NADH dehydrogenase [ubiquinone] 1 alpha subcomplex subunit 6 (NDUFA6) in Felis catus

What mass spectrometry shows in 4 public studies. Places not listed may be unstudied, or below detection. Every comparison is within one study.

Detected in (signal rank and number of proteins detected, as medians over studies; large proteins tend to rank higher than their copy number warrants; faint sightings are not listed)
  brain  rank 310 of 1300 (1 study)
  skeletal muscle  rank 430 of 2100 (1 study)
  renal medulla  rank 740 of 2400 (1 study)
  oocytes  rank 890 of 3200 (1 study)
  renal cortex  rank 1200 of 2600 (1 study)